== Compounds identified in mustard greens (Brassica juncea) leaves by untargeted LC-MS/MS ==

Leaves of mustard greens, a leafy brassica, were sampled as a food item under a standardized food metabolomics protocol and analysed by liquid chromatography with tandem mass spectrometry. Compounds were named by matching their fragmentation spectra to reference libraries, which catches only a small share of what a plant tissue contains.

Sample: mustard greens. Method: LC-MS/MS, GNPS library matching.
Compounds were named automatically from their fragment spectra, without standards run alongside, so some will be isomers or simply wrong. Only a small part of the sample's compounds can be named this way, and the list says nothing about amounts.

- Feruloylputrescine
- Phenylalanine
- Sinapic acid
- Tryptophan
- Tyrosine

The matches fall into two groups: the aromatic amino acids phenylalanine, tyrosine and tryptophan, and the phenylpropanoid products that come from phenylalanine. Sinapic acid fits the crucifer family, where sinapate esters are major leaf phenolics. Feruloylputrescine is a hydroxycinnamic acid amide, formed when ferulic acid is joined to the polyamine putrescine.